== Danio rerio 26S proteasome non-ATPase regulatory subunit 1 (psmd1) ==

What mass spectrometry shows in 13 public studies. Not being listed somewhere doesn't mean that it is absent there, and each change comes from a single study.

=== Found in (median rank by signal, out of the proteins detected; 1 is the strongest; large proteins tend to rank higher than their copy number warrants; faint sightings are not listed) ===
sperm [rank 61 of 4700 (1 study)]
testis [rank 140 of 1100 (1 study)]
PAC2 cells [rank 440 of 6400 (1 study)]
embryo [rank 240 of 1500 (3 studies, 180 to 640)]
gastrointestinal tract [rank 270 of 1700 (1 study)]
atrium [rank 710 of 5300 (1 study)]
ventricle [rank 720 of 5000 (1 study)]
larval trunk [rank 860 of 5700 (1 study)]
eye [rank 600 of 2700 (1 study)]
larva [rank 450 of 1300 (1 study)]
endothelial cells [rank 790 of 2000 (1 study)]
liver [rank 1800 of 5200 (1 study)]